# Macaca fascicularis OSBPL1A, Oxysterol-binding protein [A0A2K5WAY7]

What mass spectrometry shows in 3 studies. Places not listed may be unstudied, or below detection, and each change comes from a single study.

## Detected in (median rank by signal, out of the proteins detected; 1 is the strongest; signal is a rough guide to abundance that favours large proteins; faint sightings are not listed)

cerebral cortex	rank 900 of 5300 (1 study)
spinal cord	rank 1000 of 5200 (1 study)
liver	rank 2100 of 4300 (1 study)

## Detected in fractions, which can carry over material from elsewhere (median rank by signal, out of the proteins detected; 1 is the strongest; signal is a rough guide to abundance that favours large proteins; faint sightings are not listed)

cerebral cortex, synaptosomes	rank 2200 of 7900 (1 study)